DYRK1A, Dual specificity tyrosine phosphorylation regulated kinase 1A, Chlorocebus sabaeus [A0A0D9R801]

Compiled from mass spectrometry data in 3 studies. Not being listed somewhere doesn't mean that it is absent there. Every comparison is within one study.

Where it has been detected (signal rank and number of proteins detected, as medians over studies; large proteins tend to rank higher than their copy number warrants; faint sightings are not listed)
• Vero E6 cells [no. 2000 of 5100 (2 studies, 1800 to 2300)]
• Vero E6 cells (Chlorocebus sabaeus with Severe acute respiratory syndrome coronavirus 2) [no. 2500 of 5200 (2 studies, 2200 to 2800)]
• COS-7 cells [no. 3700 of 7900 (1 study)]